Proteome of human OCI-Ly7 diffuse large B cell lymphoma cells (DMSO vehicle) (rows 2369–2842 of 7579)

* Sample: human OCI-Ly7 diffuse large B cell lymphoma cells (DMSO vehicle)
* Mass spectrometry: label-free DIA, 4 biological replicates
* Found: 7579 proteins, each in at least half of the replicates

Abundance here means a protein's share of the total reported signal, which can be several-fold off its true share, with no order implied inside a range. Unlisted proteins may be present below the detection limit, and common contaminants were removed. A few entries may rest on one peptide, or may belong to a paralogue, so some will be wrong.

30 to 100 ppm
* ABCD3, ATP-binding cassette sub-family D member 3
* ABCF3, ATP-binding cassette sub-family F member 3
* ABLIM1, Actin-binding LIM protein 1
* ACAP1, Arf-GAP with coiled-coil, ANK repeat and PH domain-containing protein 1
* ACBD3, Golgi resident protein GCP60
* ACSL1, Long-chain-fatty-acid--CoA ligase 1
* ADD1, Alpha-adducin
* ADI1, Acireductone dioxygenase
* ADK, Adenosine kinase
* AFG3L2, Mitochondrial inner membrane m-AAA protease component AFG3L2
* AHCTF1, Protein ELYS
* AK3, GTP:AMP phosphotransferase AK3, mitochondrial
* AK6, Adenylate kinase isoenzyme 6
* ALDH6A1, Methylmalonate-semialdehyde/malonate-semialdehyde dehydrogenase [acylating], mitochondrial
* ALG13, UDP-N-acetylglucosamine transferase subunit ALG13
* ANAPC10, Anaphase-promoting complex subunit 10
* ANKFY1, Rabankyrin-5
* AP1G2, AP-1 complex subunit gamma-like 2
* AP3B1, AP-3 complex subunit beta-1
* AP3D1, AP-3 complex subunit delta-1
* AP3M1/AP3M2, AP-3 complex subunit mu-1
* APOE, Apolipoprotein E
* APOL2, Apolipoprotein L2
* APPL1, DCC-interacting protein 13-alpha
* ARFGAP1, ADP-ribosylation factor GTPase-activating protein 1
* ARGLU1, Arginine and glutamate-rich protein 1
* ARHGEF6/ARHGEF7, Rho guanine nucleotide exchange factor 6
* ASCC1, Activating signal cointegrator 1 complex subunit 1
* ATG5, Autophagy protein 5
* ATP6V0D1, V-type proton ATPase subunit d 1
* ATP6V1H, V-type proton ATPase subunit H
* BAG5, BAG family molecular chaperone regulator 5
* BARD1, BRCA1-associated RING domain protein 1
* BCKDHA, 2-oxoisovalerate dehydrogenase subunit alpha, mitochondrial
* BDH1, D-beta-hydroxybutyrate dehydrogenase, mitochondrial
* BROX, BRO1 domain-containing protein BROX
* BUD23, 18S rRNA (guanine-N(7))-methyltransferase
* C11orf54, Ester hydrolase C11orf54
* C1orf52, UPF0690 protein C1orf52
* C3orf38, Uncharacterized protein C3orf38
* C7orf25, UPF0415 protein C7orf25
* CARMIL1, F-actin-uncapping protein LRRC16A
* CASP9, Caspase-9
* CCDC127, Coiled-coil domain-containing protein 127
* CCDC137, Coiled-coil domain-containing protein 137
* CCDC51, Mitochondrial potassium channel
* CCDC88A, Girdin
* CD2AP, CD2-associated protein
* CD59, CD59 glycoprotein
* CDC20, Cell division cycle protein 20 homolog
* CDCA2, Cell division cycle-associated protein 2
* CDK5, Cyclin-dependent kinase 5
* CDKN2AIP, CDKN2A-interacting protein
* CENPF, Centromere protein F
* CEP152, Centrosomal protein of 152 kDa
* CERS2, Ceramide synthase 2
* CFAP20, Cilia- and flagella-associated protein 20
* CHAMP1, Chromosome alignment-maintaining phosphoprotein 1
* CHD9, Chromodomain-helicase-DNA-binding protein 9
* CHID1, Chitinase domain-containing protein 1
* CHMP7, Charged multivesicular body protein 7
* CHURC1, Protein Churchill
* CIP2A, Protein CIP2A
* CISD2, CDGSH iron-sulfur domain-containing protein 2
* CKAP4, Cytoskeleton-associated protein 4
* CKMT1A, Creatine kinase U-type, mitochondrial
* CLASP1/CLASP2, CLIP-associating protein 1
* CLASP2, CLIP-associating protein 2
* CLCN3, H(+)/Cl(-) exchange transporter 3
* CLP1, Polyribonucleotide 5'-hydroxyl-kinase Clp1
* CNOT11, CCR4-NOT transcription complex subunit 11
* CNOT9, CCR4-NOT transcription complex subunit 9
* CNPY3, Protein canopy homolog 3
* COMMD4, COMM domain-containing protein 4
* COMT, Catechol O-methyltransferase
* COPG2, Coatomer subunit gamma-2
* COPS7A, COP9 signalosome complex subunit 7a
* COPS8, COP9 signalosome complex subunit 8
* COX20, Cytochrome c oxidase assembly protein COX20, mitochondrial
* CPOX, Oxygen-dependent coproporphyrinogen-III oxidase, mitochondrial
* CPPED1, Serine/threonine-protein phosphatase CPPED1
* CRYZL1, Quinone oxidoreductase-like protein 1
* CSTF3, Cleavage stimulation factor subunit 3
* CTBP1, C-terminal-binding protein 1
* CTDSPL2, CTD small phosphatase-like protein 2
* CUL5, Cullin-5
* CUTA, Protein CutA
* CUTC, Copper homeostasis protein cutC homolog
* CWC27, Spliceosome-associated protein CWC27 homolog
* DBR1, Lariat debranching enzyme
* DCTN4, Dynactin subunit 4
* DDI2, Protein DDI1 homolog 2
* DDX28, Probable ATP-dependent RNA helicase DDX28
* DDX41, Probable ATP-dependent RNA helicase DDX41
* DGCR8, Microprocessor complex subunit DGCR8
* DIP2B, Disco-interacting protein 2 homolog B
* DNAH9/DNAH17, Dynein axonemal heavy chain 9
* DNAJC10, DnaJ homolog subfamily C member 10
* DNTTIP2, Deoxynucleotidyltransferase terminal-interacting protein 2
* DRAP1, Dr1-associated corepressor
* DUS3L, tRNA-dihydrouridine(47) synthase [NAD(P)(+)]-like
* EARS2, Nondiscriminating glutamyl-tRNA synthetase EARS2, mitochondrial
* EBF1/EBF3, Transcription factor COE1
* ECI2, Enoyl-CoA delta isomerase 2
* EEF1AKMT4/EEF1AKMT4-ECE2, EEF1A lysine methyltransferase 4
* EFHD2, EF-hand domain-containing protein D2
* EIF2AK2, Interferon-induced, double-stranded RNA-activated protein kinase
* EIF2B3, Translation initiation factor eIF2B subunit gamma
* EIF2B4, Translation initiation factor eIF2B subunit delta
* ELP4, Elongator complex protein 4
* EMC1, ER membrane protein complex subunit 1
* EP400, E1A-binding protein p400
* EPS15L1, Epidermal growth factor receptor substrate 15-like 1
* ERGIC3, Endoplasmic reticulum-Golgi intermediate compartment protein 3
* ESS2, Splicing factor ESS-2 homolog
* EXOC6, Exocyst complex component 6
* EXOSC7, Exosome complex component RRP42
* EXOSC8, Exosome complex component RRP43
* FAHD2A/FAHD2B, Oxaloacetate tautomerase FAHD2A, mitochondrial
* FAM120A, Constitutive coactivator of PPAR-gamma-like protein 1
* FAM136A, Protein FAM136A
* FAM3C, Protein FAM3C
* FAM50A, Protein FAM50A
* FAM98B, Protein FAM98B
* FKBP8, Peptidyl-prolyl cis-trans isomerase FKBP8
* FLOT2, Flotillin-2
* FRG1, Protein FRG1
* FTO, Alpha-ketoglutarate-dependent dioxygenase FTO
* FXR2, RNA-binding protein FXR2
* GABPA, GA-binding protein alpha chain
* GABPB1, GA-binding protein subunit beta-1
* GADD45GIP1, Large ribosomal subunit protein mL64
* GATB, Glutamyl-tRNA(Gln) amidotransferase subunit B, mitochondrial
* GBF1, Golgi-specific brefeldin A-resistance guanine nucleotide exchange factor 1
* GCDH, Glutaryl-CoA dehydrogenase, mitochondrial
* GEMIN4, Gem-associated protein 4
* GET3, ATPase GET3
* GIGYF2, GRB10-interacting GYF protein 2
* GIPC1, PDZ domain-containing protein GIPC1
* GLA, Alpha-galactosidase A
* GNAI3, Guanine nucleotide-binding protein G(i) subunit alpha-3
* GNL2, Nucleolar GTP-binding protein 2
* GPALPP1, GPALPP motifs-containing protein 1
* GPX4, Phospholipid hydroperoxide glutathione peroxidase GPX4
* GRN, Progranulin
* GRPEL1, GrpE protein homolog 1, mitochondrial
* GTF2A2, Transcription initiation factor IIA subunit 2
* GTF2H2C/GTF2H2, General transcription factor IIH subunit 2-like protein
* GTPBP1, GTP-binding protein 1
* HDDC2, 5'-deoxynucleotidase HDDC2
* HERC4, Probable E3 ubiquitin-protein ligase HERC4
* HGH1, Protein HGH1 homolog
* HLA-DMB, HLA class II histocompatibility antigen, DM beta chain
* HNRNPCL1/HNRNPCL3/HNRNPCL4, Heterogeneous nuclear ribonucleoprotein C-like 1
* HRK, Activator of apoptosis harakiri
* HSD17B7, 3-keto-steroid reductase/17-beta-hydroxysteroid dehydrogenase 7
* HSP90AA4P, Putative heat shock protein HSP 90-alpha A4
* IDH3G, Isocitrate dehydrogenase [NAD] subunit gamma, mitochondrial
* IGF2R, Cation-independent mannose-6-phosphate receptor
* INTS1, Integrator complex subunit 1
* INTS7, Integrator complex subunit 7
* IPO11, Importin-11
* IQSEC1, IQ motif and SEC7 domain-containing protein 1
* IRF8, Interferon regulatory factor 8
* ITSN2, Intersectin-2
* KCNAB2, Voltage-gated potassium channel subunit beta-2
* KDM3B, Lysine-specific demethylase 3B
* KIF22, Kinesin-like protein KIF22
* KIF23, Kinesin-like protein KIF23
* KIN, DNA/RNA-binding protein KIN17
* KPNA1, Importin subunit alpha-5
* KRR1, KRR1 small subunit processome component homolog
* KTN1, Kinectin
* LAMTOR1, Ragulator complex protein LAMTOR1
* LAMTOR5, Ragulator complex protein LAMTOR5
* LARP4B, La-related protein 4B
* LEMD2, LEM domain-containing protein 2
* LLPH, Protein LLP homolog
* LPCAT1, Lysophosphatidylcholine acyltransferase 1
* LRCH3, DISP complex protein LRCH3
* LRRC57, Leucine-rich repeat-containing protein 57
* LSM12, Protein LSM12
* LTV1, Protein LTV1 homolog
* MAN2B1, Lysosomal alpha-mannosidase
* MAP1S, Microtubule-associated protein 1S
* MAP4K1, Mitogen-activated protein kinase kinase kinase kinase 1
* MAP4K4/MINK1/TNIK, Mitogen-activated protein kinase kinase kinase kinase 4
* MARS2, Methionine--tRNA ligase, mitochondrial
* MAU2, MAU2 chromatid cohesion factor homolog
* MBD2/MBD3, Methyl-CpG-binding domain protein 2
* MBD3, Methyl-CpG-binding domain protein 3
* MBLAC2, Acyl-coenzyme A thioesterase MBLAC2
* MDN1, Midasin
* MED1, Mediator of RNA polymerase II transcription subunit 1
* MED15, Mediator of RNA polymerase II transcription subunit 15
* MEPCE, 7SK snRNA methylphosphate capping enzyme
* MGME1, Mitochondrial genome maintenance exonuclease 1
* MICOS13, MICOS complex subunit MIC13
* MME, Neprilysin
* MOB2, MOB kinase activator 2
* MPC2, Mitochondrial pyruvate carrier 2
* MRPL18, Large ribosomal subunit protein uL18m
* MRPL19, Large ribosomal subunit protein bL19m
* MRPL2, Large ribosomal subunit protein uL2m
* MRPL21, Large ribosomal subunit protein bL21m
* MRPL4, Large ribosomal subunit protein uL4m
* MRPL41, Large ribosomal subunit protein mL41
* MRPL45, Large ribosomal subunit protein mL45
* MRPL46, Large ribosomal subunit protein mL46
* MRPL48, Large ribosomal subunit protein mL48
* MRPL49, Large ribosomal subunit protein mL49
* MRPS11, Small ribosomal subunit protein uS11m
* MRPS2, Small ribosomal subunit protein uS2m
* MRPS23, Small ribosomal subunit protein mS23
* MRPS27, Small ribosomal subunit protein mS27
* MRPS35, Small ribosomal subunit protein mS35
* MT-CO3, Cytochrome c oxidase subunit 3
* MTERF3, Transcription termination factor 3, mitochondrial
* MTFR2, Mitochondrial fission regulator 2
* MTX1, Metaxin-1
* MYH14, Myosin-14
* MYO18A, Unconventional myosin-XVIIIa
* NAA25, N-alpha-acetyltransferase 25, NatB auxiliary subunit
* NAXE, NAD(P)H-hydrate epimerase
* NCDN, Neurochondrin
* NCK1, SH2/SH3 adapter protein NCK1
* NDUFA5, NADH dehydrogenase [ubiquinone] 1 alpha subcomplex subunit 5
* NDUFA6, NADH dehydrogenase [ubiquinone] 1 alpha subcomplex subunit 6
* NDUFAB1, Acyl carrier protein, mitochondrial
* NDUFAF2, NADH dehydrogenase [ubiquinone] 1 alpha subcomplex assembly factor 2
* NDUFB6, NADH dehydrogenase [ubiquinone] 1 beta subcomplex subunit 6
* NDUFS8, NADH dehydrogenase [ubiquinone] iron-sulfur protein 8, mitochondrial
* NFKBIE, NF-kappa-B inhibitor epsilon
* NIFK, MKI67 FHA domain-interacting nucleolar phosphoprotein
* NIN, Ninein
* NME7, Nucleoside diphosphate kinase homolog 7
* NOL10, Nucleolar protein 10
* NOM1, Nucleolar MIF4G domain-containing protein 1
* NPC2, NPC intracellular cholesterol transporter 2
* NRDC, Nardilysin
* NT5C3A, Cytosolic 5'-nucleotidase 3A
* NTMT1, N-terminal Xaa-Pro-Lys N-methyltransferase 1
* NUB1, NEDD8 ultimate buster 1
* NUCB1, Nucleobindin-1
* NUDT2, Bis(5'-nucleosyl)-tetraphosphatase [asymmetrical]
* NUDT3, Diphosphoinositol polyphosphate phosphohydrolase 1
* OGFR, Opioid growth factor receptor
* OSTC, Oligosaccharyltransferase complex subunit OSTC
* OTULIN, Ubiquitin thioesterase otulin
* PBRM1, Protein polybromo-1
* PBXIP1, Pre-B-cell leukemia transcription factor-interacting protein 1
* PCF11, Pre-mRNA cleavage complex 2 protein Pcf11
* PCYT2, Ethanolamine-phosphate cytidylyltransferase
* PDLIM7, PDZ and LIM domain protein 7
* PELO, Protein pelota homolog
* PFN3, Profilin-3
* PGRMC2, Membrane-associated progesterone receptor component 2
* PHC3, Polyhomeotic-like protein 3
* PHIP, PH-interacting protein
* PITRM1, Presequence protease, mitochondrial
* PLD3, 5'-3' exonuclease PLD3
* PLEKHA2, Pleckstrin homology domain-containing family A member 2
* PLEKHF1, Pleckstrin homology domain-containing family F member 1
* PML, Protein PML
* POLA1, DNA polymerase alpha catalytic subunit
* POLDIP2, Polymerase delta-interacting protein 2
* POLE, DNA polymerase epsilon catalytic subunit A
* POLR1B, DNA-directed RNA polymerase I subunit RPA2
* POLR1D, DNA-directed RNA polymerases I and III subunit RPAC2
* POLR1F, DNA-directed RNA polymerase I subunit RPA43
* POLR2D, DNA-directed RNA polymerase II subunit RPB4
* POLR3B, DNA-directed RNA polymerase III subunit RPC2
* POLR3E, DNA-directed RNA polymerase III subunit RPC5
* POR, NADPH--cytochrome P450 reductase
* PPIL4, Peptidyl-prolyl cis-trans isomerase-like 4
* PPME1, Protein phosphatase methylesterase 1
* PPP1R8, Nuclear inhibitor of protein phosphatase 1
* PPP2CB, Serine/threonine-protein phosphatase 2A catalytic subunit beta isoform
* PREB, Guanine nucleotide-exchange factor SEC12
* PRIM1, DNA primase small subunit
* PRIM2, DNA primase large subunit
* PRKCI, Protein kinase C iota type
* PRKRA, Interferon-inducible double-stranded RNA-dependent protein kinase activator A
* PSAP, Prosaposin
* PSMG3, Proteasome assembly chaperone 3
* PTBP3, Polypyrimidine tract-binding protein 3
* PTDSS1, Phosphatidylserine synthase 1
* PTPN1, Tyrosine-protein phosphatase non-receptor type 1
* PTPN23, Tyrosine-protein phosphatase non-receptor type 23
* PYCR3, Pyrroline-5-carboxylate reductase 3
* QKI, KH domain-containing RNA-binding protein QKI
* QTRT1, Queuine tRNA-ribosyltransferase catalytic subunit 1
* RAB30, Ras-related protein Rab-30
* RAB3GAP2, Rab3 GTPase-activating protein non-catalytic subunit
* RAB5A, Ras-related protein Rab-5A
* RAB8B, Ras-related protein Rab-8B
* RACGAP1, Rac GTPase-activating protein 1
* RALB, Ras-related protein Ral-B
* RALBP1, RalA-binding protein 1
* RAP1GDS1, Rap1 GTPase-GDP dissociation stimulator 1
* RBBP5, Retinoblastoma-binding protein 5
* RBBP6, E3 ubiquitin-protein ligase RBBP6
* RBM12B, RNA-binding protein 12B
* RCC1L, RCC1-like G exchanging factor-like protein
* RCL1, RNA 3'-terminal phosphate cyclase-like protein
* RDH11, Retinol dehydrogenase 11
* RELB, Transcription factor RelB
* REXO4, RNA exonuclease 4
* RHOT2, Mitochondrial Rho GTPase 2
* RIOK1, Serine/threonine-protein kinase RIO1
* RNASET2, Ribonuclease T2
* RNF114, E3 ubiquitin-protein ligase RNF114
* RNF2/RING1, E3 ubiquitin-protein ligase RING2
* RNMT, mRNA cap guanine-N(7) methyltransferase
* RPS6KA3/RPS6KA1/RPS6KA6/…, Ribosomal protein S6 kinase alpha-3
* RPUSD2, Pseudouridylate synthase RPUSD2
* RRP15, RRP15-like protein
* RRP7A/RRP7BP, Ribosomal RNA-processing protein 7 homolog A
* RSF1, Remodeling and spacing factor 1
* RTF1, RNA polymerase-associated protein RTF1 homolog
* RTF2, Replication termination factor 2
* SAP30BP, SAP30-binding protein
* SCAF11, Protein SCAF11
* SCAF8, SR-related and CTD-associated factor 8
* SCPEP1, Retinoid-inducible serine carboxypeptidase
* SCRN1, Secernin-1
* SDF2, Stromal cell-derived factor 2
* SDF4, 45 kDa calcium-binding protein
* SEC23IP, SEC23-interacting protein
* SEC24D, Protein transport protein Sec24D
* SEL1L, Protein sel-1 homolog 1
* SEM1, 26S proteasome complex subunit SEM1
* SEPTIN11, Septin-11
* SERINC1, Serine incorporator 1
* SGO2, Shugoshin 2
* SIN3A, Paired amphipathic helix protein Sin3a
* SKA1, SKA complex subunit 1
* SKIC3, Superkiller complex protein 3
* SLAMF6, SLAM family member 6
* SLC1A4, Neutral amino acid transporter A
* SLC38A10, Solute carrier family 38 member 10
* SLC7A1, High affinity cationic amino acid transporter 1
* SLU7, Pre-mRNA-splicing factor SLU7
* SMPD4, Sphingomyelin phosphodiesterase 4
* SNAP29, Synaptosomal-associated protein 29
* SNF8, Vacuolar-sorting protein SNF8
* SNX17, Sorting nexin-17
* SP3, Transcription factor Sp3
* SPAG5, Sperm-associated antigen 5
* SPINT2, Kunitz-type protease inhibitor 2
* SPRYD4, SPRY domain-containing protein 4
* SPTLC2, Serine palmitoyltransferase 2
* SSU72, RNA polymerase II subunit A C-terminal domain phosphatase SSU72
* STAG1, Cohesin subunit SA-1
* STAM/STAM2, Signal transducing adapter molecule 1
* STAT3, Signal transducer and activator of transcription 3
* STAT6, Signal transducer and activator of transcription 6
* STK39, STE20/SPS1-related proline-alanine-rich protein kinase
* STRN, Striatin
* STX5, Syntaxin-5
* SUGP2, SURP and G-patch domain-containing protein 2
* SYNE2, Nesprin-2
* SYNRG, Synergin gamma
* SYT11, Synaptotagmin-11
* TAOK3, Serine/threonine-protein kinase TAO3
* TAP1, Antigen peptide transporter 1
* TATDN1, Deoxyribonuclease TATDN1
* TBCC, Tubulin-specific chaperone C
* TCF3, Transcription factor E2-alpha
* TDP2, Tyrosyl-DNA phosphodiesterase 2
* THOC1, THO complex subunit 1
* THOC3, THO complex subunit 3
* TIGAR, Fructose-2,6-bisphosphatase TIGAR
* TIMM21, Mitochondrial import inner membrane translocase subunit Tim21
* TIMM23, Mitochondrial import inner membrane translocase subunit Tim23
* TIMM50, Mitochondrial import inner membrane translocase subunit TIM50
* TIPIN, TIMELESS-interacting protein
* TMCO1, Calcium load-activated calcium channel
* TMED4, Transmembrane emp24 domain-containing protein 4
* TMEM165, Putative divalent cation/proton antiporter TMEM165
* TMEM192, Transmembrane protein 192
* TMEM214, Transmembrane protein 214
* TMEM245, Transmembrane protein 245
* TMEM41A, Transmembrane protein 41A
* TMEM41B, Transmembrane protein 41B
* TOR1AIP2, Torsin-1A-interacting protein 2
* TP53, Cellular tumor antigen p53
* TRABD, TraB domain-containing protein
* TRNAU1AP, tRNA selenocysteine 1-associated protein 1
* TTC4, Tetratricopeptide repeat protein 4
* TTK, Dual specificity protein kinase TTK
* TUBB6/TUBB2A/TUBB2B, Tubulin beta-6 chain
* TUBGCP4, Gamma-tubulin complex component 4
* UBA3, NEDD8-activating enzyme E1 catalytic subunit
* UBE3A, Ubiquitin-protein ligase E3A
* USP34, Ubiquitin carboxyl-terminal hydrolase 34
* USP47, Ubiquitin carboxyl-terminal hydrolase 47
* USP48, Ubiquitin carboxyl-terminal hydrolase 48
* UTP15, U3 small nucleolar RNA-associated protein 15 homolog
* UTP3, Something about silencing protein 10
* UTP4, U3 small nucleolar RNA-associated protein 4 homolog
* VAV1, Proto-oncogene vav
* VEZT, Vezatin
* VPS45, Vacuolar protein sorting-associated protein 45
* VPS4B, Vacuolar protein sorting-associated protein 4B
* WDR26, WD repeat-containing protein 26
* WDR3, WD repeat-containing protein 3
* WDR46, WD repeat-containing protein 46
* WDR48, WD repeat-containing protein 48
* WDR74, WD repeat-containing protein 74
* WTAP, Pre-mRNA-splicing regulator WTAP
* XPO4, Exportin-4
* XPO7, Exportin-7
* YME1L1, ATP-dependent zinc metalloprotease YME1L1
* ZBED1, E3 SUMO-protein ligase ZBED1
* ZC3H13, Zinc finger CCCH domain-containing protein 13
* ZC3H7A, Zinc finger CCCH domain-containing protein 7A
* ZFYVE26, Zinc finger FYVE domain-containing protein 26
* ZNF131, Zinc finger protein 131
* ZNF22, Zinc finger protein 22
* ZNF281, Zinc finger protein 281
* ZNF622, Cytoplasmic 60S subunit biogenesis factor ZNF622
* ZNF800, Zinc finger protein 800

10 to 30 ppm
* ADPGK, ADP-dependent glucokinase
* AGO2/AGO1, Protein argonaute-2
* AP1S1, AP-1 complex subunit sigma-1A
* ARID1B, AT-rich interactive domain-containing protein 1B
* BCL2L1, Bcl-2-like protein 1
* BMS1, Ribosome biogenesis protein BMS1 homolog
* CARS2, Probable cysteine--tRNA ligase, mitochondrial
* CBS, Cystathionine beta-synthase
* CDK9, Cyclin-dependent kinase 9
* CHD3, Chromodomain-helicase-DNA-binding protein 3
* CKS1B, Cyclin-dependent kinases regulatory subunit 1
* CRYBG1, Beta/gamma crystallin domain-containing protein 1
* DCTN3, Dynactin subunit 3
* EMC2, ER membrane protein complex subunit 2
* GNL1, Guanine nucleotide-binding protein-like 1
* GPATCH11, G patch domain-containing protein 11
* GTSF1, Gametocyte-specific factor 1
* HMBS, Porphobilinogen deaminase
* INTS8, Integrator complex subunit 8
* KIF20A, Kinesin-like protein KIF20A
* METTL13, eEF1A lysine and N-terminal methyltransferase
* MIS18BP1, Mis18-binding protein 1
* MSL2, E3 ubiquitin-protein ligase MSL2
* NDUFC2, NADH dehydrogenase [ubiquinone] 1 subunit C2
* NECAP2, Adaptin ear-binding coat-associated protein 2
* NRF1, Nuclear respiratory factor 1
* OGFOD1, Prolyl 3-hydroxylase OGFOD1
* PEX14, Peroxisomal membrane protein PEX14
* POU2F2/POU2F1/POU2F3, POU domain, class 2, transcription factor 2
* PPIP5K2, Inositol hexakisphosphate and diphosphoinositol-pentakisphosphate kinase 2
* PPP1R14B, Protein phosphatase 1 regulatory subunit 14B
* PPWD1, Peptidylprolyl isomerase domain and WD repeat-containing protein 1
* PRR12, Proline-rich protein 12
* PWP2, Periodic tryptophan protein 2 homolog
* RASSF2, Ras association domain-containing protein 2
* RBM7, RNA-binding protein 7
* ROCK2, Rho-associated protein kinase 2
* SDE2, Splicing regulator SDE2
* SIT1, Signaling threshold-regulating transmembrane adapter 1
* SMC5, Structural maintenance of chromosomes protein 5
* SP140, Nuclear body protein SP140
* SPAST, Spastin
* TARS2, Threonine--tRNA ligase, mitochondrial
* TPMT, Thiopurine S-methyltransferase
* TRAPPC4, Trafficking protein particle complex subunit 4
* TRMT5, tRNA (guanine(37)-N(1))-methyltransferase
* USP22, Ubiquitin carboxyl-terminal hydrolase 22
* WNK1, Serine/threonine-protein kinase WNK1
* XPNPEP3, Xaa-Pro aminopeptidase 3
* YARS2, Tyrosine--tRNA ligase, mitochondrial
* ZPR1, Zinc finger protein ZPR1